Mus musculus Ntpcr (Cancer-related nucleoside-triphosphatase homolog)

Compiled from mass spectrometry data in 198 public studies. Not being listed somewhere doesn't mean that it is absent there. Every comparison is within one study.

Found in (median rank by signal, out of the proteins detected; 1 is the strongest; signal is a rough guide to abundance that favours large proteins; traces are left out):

- round spermatids — rank 1400 of 6100 (2 studies, 1200 to 1500)
- pancreatic cancer organoids — rank 1700 of 5100 (1 study)
- lens fiber cells — rank 1300 of 2300 (1 study)
- immortalized bone marrow-derived macrophages — rank 1900 of 4400 (5 studies, 1700 to 2800)
- induced regulatory T cells — rank 1700 of 3800 (1 study)
- gonadal white adipocytes — rank 2500 of 7600 (1 study)
- Hoxb8-derived macrophages — rank 2100 of 5100 (2 studies, 1600 to 2600)
- J774A.1 cells — rank 2400 of 5900 (1 study)
- muscle — rank 1800 of 3500 (1 study)
- embryonic cerebral cortex — rank 2300 of 5300 (1 study)
- peritoneal macrophages — rank 2600 of 6800 (1 study)
- E0771 cells — rank 2400 of 6000 (1 study)
- alveolar macrophages — rank 2000 of 4000 (1 study)
- BV-2 cells — rank 2700 of 7100 (2 studies, 2400 to 3000)
- testis — rank 2800 of 7200 (5 studies, 2100 to 4800)
- oocytes — rank 2100 of 3900 (3 studies, 1300 to 2200)
- neural progenitor cells — rank 2700 of 6300 (1 study)
- RAW264.7 cells — rank 2700 of 6200 (1 study)
- marginal zone B cells — rank 2400 of 4900 (1 study)
- splenic marginal zone B cells — rank 2400 of 4900 (1 study)
- spleen T cells — rank 2000 of 3300 (1 study)
- blood progenitor cells — rank 3300 of 8300 (1 study)
- liver-recruited macrophages — rank 2500 of 4600 (1 study)
- lung fibroblasts — rank 3100 of 7100 (1 study)
- immortalized macrophages — rank 2600 of 4900 (1 study)
- bone marrow-derived macrophages — rank 3000 of 6200 (7 studies, 2100 to 5200)
- bone marrow neutrophils — rank 2500 of 4200 (1 study)
- LM3 cells — rank 2900 of 5800 (1 study)
- full-grown oocytes — rank 2200 of 3400 (1 study)
- colon epithelium (Mus musculus with Citrobacter rodentium) — rank 3000 of 6300 (1 study)
- synovial fluid cells — rank 2200 of 3100 (1 study)
- NSC-34 cells — rank 3100 of 6300 (1 study)
- late 1-cell embryo — rank 2800 of 5200 (2 studies, 2500 to 3100)
- C2C12 myotubes — rank 2300 of 3600 (1 study)
- cytotoxic T cells — rank 3200 of 6600 (5 studies, 2500 to 3800)
- γδT17 cells — rank 3100 of 6100 (1 study)
- N9 microglia — rank 3200 of 6300 (1 study)
- skeletal muscle — rank 2900 of 5100 (4 studies, 1700 to 6000)
- mini-oocytes — rank 3100 of 6000 (1 study)
- T cells — rank 3300 of 6800 (2 studies, 2600 to 4100)
- ovary — rank 3600 of 7900 (1 study)
- quadriceps muscle — rank 2600 of 4200 (2 studies, 1900 to 3400)
- small cell lung cancer cells — rank 3100 of 5700 (1 study)
- preMegE bone marrow progenitors — rank 2700 of 4200 (1 study)
- heart left ventricle — rank 2900 of 5000 (1 study)
- bone marrow inflammatory monocytes — rank 3400 of 6700 (1 study)
- BMA3.1A7 cells — rank 3100 of 5500 (1 study)
- late 2-cell embryo — rank 3000 of 5200 (2 studies, 3000 to 3100)
- MII oocytes — rank 3000 of 5200 (2 studies, 2900 to 3200)
- CD4+ T cells — rank 3500 of 7100 (7 studies, 2500 to 4500)
- bEnd.3 cells — rank 3100 of 5300 (2 studies, 2400 to 3700)
- bone marrow monocytes — rank 2700 of 4100 (1 study)
- embryo head — rank 3700 of 7400 (1 study)
- lung neutrophils — rank 2800 of 4200 (1 study)
- activated B cells — rank 3800 of 7800 (2 studies, 3700 to 3900)
- Ba/F3 cells — rank 3300 of 5700 (1 study)
- dentate gyrus — rank 3000 of 4700 (1 study)
- IMG microglial cells — rank 3800 of 7700 (2 studies, 2900 to 4800)
- pancreas — rank 3800 of 7400 (2 studies)
- spleen B cells — rank 3400 of 5900 (2 studies, 3200 to 3500)
- hepatocytes — rank 3900 of 7700 (2 studies, 3100 to 4600)
- colon (Mus musculus with Citrobacter rodentium) — rank 3000 of 4700 (1 study)
- Th2 cells — rank 3800 of 7200 (2 studies, 3600 to 3900)
- CGR8 cells — rank 3500 of 6000 (1 study)
- brain — rank 3500 of 6000 (3 studies, 3400 to 6300)
- glomerulus — rank 3900 of 7400 (2 studies, 2300 to 5500)
- CD8+ T cells — rank 3800 of 6700 (9 studies, middle half 2600 to 3900)
- preCFU-E bone marrow progenitors — rank 3000 of 4400 (1 study)
- cortical astrocytes — rank 3700 of 6500 (1 study)
- spinal cord — rank 3900 of 6900 (1 study)
- cultured microglia — rank 3900 of 7000 (1 study)
- soleus muscle — rank 3300 of 4800 (1 study)
- spleen — rank 4300 of 8100 (5 studies, 2100 to 4800)
- B cells — rank 3900 of 6800 (2 studies, 3300 to 4500)
- naive CD8+ T cells — rank 3300 of 4700 (2 studies, 3000 to 3600)
- embryonic stem cells — rank 3700 of 5900 (8 studies, middle half 3400 to 4000)
- proximal colon — rank 3700 of 5900 (1 study)
- B16-F10 cells — rank 4100 of 7400 (1 study)
- liver — rank 3900 of 6400 (27 studies, middle half 3400 to 4400)
- distal colon — rank 3700 of 6000 (1 study)
- calvarial osteoblasts — rank 3400 of 4800 (1 study)
- cerebral cortex — rank 4100 of 7000 (3 studies, 4000 to 4900)
- splenic red pulp macrophages — rank 3900 of 6400 (1 study)
- LLC cells — rank 3700 of 5500 (1 study)
- fibroblasts — rank 4500 of 7900 (1 study)
- pelvis — rank 4000 of 6100 (1 study)
- embryonic fibroblasts — rank 4200 of 6800 (8 studies, middle half 3500 to 4600)
- spermatogonia — rank 4400 of 7300 (1 study)
- AML cells — rank 3800 of 5600 (1 study)
- heart — rank 4000 of 6200 (4 studies, 2300 to 4800)
- kidney — rank 4500 of 7700 (6 studies, 3700 to 5700)
- lung — rank 4500 of 7500 (4 studies, 2400 to 5300)
- hippocampus — rank 4500 of 7300 (5 studies, 4100 to 5400)
- retina — rank 4600 of 7700 (1 study)
- muscle stem cells — rank 4400 of 6900 (1 study)
- diaphragm — rank 4200 of 6100 (1 study)
- femur — rank 4200 of 6200 (1 study)
- pluripotent stem cells — rank 4500 of 7000 (1 study)
- forearm bone — rank 4300 of 6400 (1 study)
- thymus — rank 4900 of 7900 (2 studies, 4600 to 5100)
- stomach — rank 4900 of 8000 (2 studies)
- spermatocytes — rank 4600 of 7000 (1 study)
- visceral adipose tissue — rank 5100 of 8700 (1 study)
- cortex — rank 4500 of 6700 (1 study)
- intestinal epithelial cells — rank 4700 of 7300 (1 study)
- C2C12 cells — rank 4700 of 7200 (1 study)
- colon — rank 5300 of 8800 (1 study)
- thalamus — rank 5300 of 8800 (1 study)
- epididymal white adipose tissue — rank 4700 of 6700 (2 studies, 4200 to 5100)
- glomeruli — rank 5700 of 9700 (1 study)
- subcutaneous adipose tissue — rank 5400 of 8700 (1 study)
- hypothalamus — rank 4900 of 7100 (3 studies, 4200 to 4900)
- ML-1 cells — rank 4900 of 7000 (1 study)
- striatum — rank 5500 of 8800 (1 study)
- cortical neurons — rank 5400 of 8600 (1 study)
- colon epithelial cells — rank 5200 of 7700 (1 study)
- podocytes — rank 5100 of 7400 (1 study)
- hippocampal neurons — rank 5300 of 8000 (1 study)
- spinal cord macrophages — rank 5600 of 8400 (1 study)
- intestine — rank 5500 of 8000 (1 study)

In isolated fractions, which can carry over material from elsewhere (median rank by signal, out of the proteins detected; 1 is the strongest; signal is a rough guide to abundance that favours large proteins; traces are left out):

- bone marrow, cytoplasm — rank 2100 of 8000 (1 study)

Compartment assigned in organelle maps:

- nucleus — liver

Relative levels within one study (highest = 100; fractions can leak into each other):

- BV-2 cells 100, cultured microglia 23, microglia 1

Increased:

- splenic CD23+ B cells from mice, purified and stimulated in vitro; TLR9 ligand added vs none, in Rock1 knockout B cells stimulated with anti-IgM and anti-CD40: 1.4-fold (n=4)
- decellularized extracellular matrix of colon from mice; DSS colitis day 80 vs healthy: 1.5-fold (n=5)
- mouse embryonic stem cells (E14TG2a) differentiated towards epiblast-like cells; 24 h of epiblast-like cell induction vs untreated: 1.6-fold (n=4)
- mouse embryonic stem cells (E14TG2a) differentiated towards epiblast-like cells; 48 h of epiblast-like cell induction vs untreated: 1.9-fold (n=4)
- mouse embryonic stem cells (E14TG2a) differentiated towards epiblast-like cells; 72 h of epiblast-like cell induction vs untreated: 2.3-fold (n=4)
- mouse E14Tg2a embryonic stem cells; epiblast-like stem cells (72 h) vs 2iL ground state: 2.1-fold (n=3)
- mouse E14Tg2a embryonic stem cells; 2iL to serum/LIF for 7 days vs 2iL: 1.7-fold (n=3)
- sorted male germ cells from mouse testis; early diplotene vs late pachytene spermatocytes: 2-fold (n=3)

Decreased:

- primary B cells from mouse lymph nodes; activated vs naive: 1.7-fold (n=3)
- CD19+ B cells sorted from lymph nodes of adult C57BL/6 mice; LPS and IL-4 (24 h) vs naive: 1.8-fold (n=3)
- B cells purified from lymph nodes of adult C57BL/6 mice; anti-CD40 + IL-4 (40 h) vs naive: 1.5-fold (n=3)
- B cells purified from lymph nodes of adult C57BL/6 mice; anti-IgM (40 h) vs naive: 1.6-fold (n=3)
- B cells purified from lymph nodes of adult C57BL/6 mice; anti-IgM + anti-CD40 (40 h) vs naive: 1.6-fold (n=3)
- CD8+ T cells from wild-type mice; CD3/CD28 stimulation for 48 h vs not stimulated, Foxk1 knockout: 2.1-fold (n=4)
- EpCAM+ colonic epithelial cells sorted from distal colon of C57BL/6 mice; wild-type C. rodentium-attached cells (6 dpi) vs uninfected: 1.3-fold (n=3)
- EpCAM+ colonic epithelial cells sorted from distal colon of C57BL/6 mice; CRM12 C. rodentium-attached cells (6 dpi) vs uninfected: 1.4-fold (n=3)
- immortalized adult-derived mouse microglial (IMG) cells; LPS (24 h) vs untreated, in Kdm5b knockout cells: 1.5-fold (n=3)
- immortalized bone-marrow-derived macrophages from mice; Pam3CSK4 priming then transfected Kdo2-lipid A vs untreated: 2.1-fold (n=3)
- oocytes isolated from mouse ovaries; postnatal day 5 vs day 2: 1.7-fold (n=6)
- primary hepatocytes isolated from liver of adult male C57BL/6NTac mice and 2D-cultured vs liver of adult male C57BL/6NTac mice; 24 h 2D culture of primary hepatocytes vs whole liver: 2.5-fold (n=8)

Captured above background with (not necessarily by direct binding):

- affinity pull-downs from cultured mouse cells; wild-type bait pull-down vs control pull-down: 2.4-fold (n=3)
- affinity pull-downs from cultured mouse cells; TUBA4A pull-down vs GFP alone: 19-fold (n=8)
- nucleic acid affinity pull-downs from lysates of mouse RAW 264.7 macrophages; 5' triphosphate ssRNA vs 5' hydroxyl ssRNA: 370-fold (n=4)
- nucleic acid affinity pull-downs from lysates of mouse RAW 264.7 macrophages; 5' triphosphate dsRNA vs 5' hydroxyl dsRNA: quantified only in dsRNA-PPP (n=4)

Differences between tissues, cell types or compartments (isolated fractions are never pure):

- Mus musculus; liver vs brain: 1.4-fold higher (n=2)
- Mus musculus; pDC vs cDC2: 5.7-fold higher (n=4)

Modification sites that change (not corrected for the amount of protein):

- S176 phosphorylation (Q9CQA9): mouse 3T3-L1 adipocytes differentiated in culture; TNF vs untreated, both insulin-stimulated: 1.9-fold higher (n=4)
- S176 phosphorylation (Q9CQA9): mouse 3T3-L1 adipocytes differentiated in culture; TNF vs untreated, both unstimulated: 2.5-fold higher (n=4)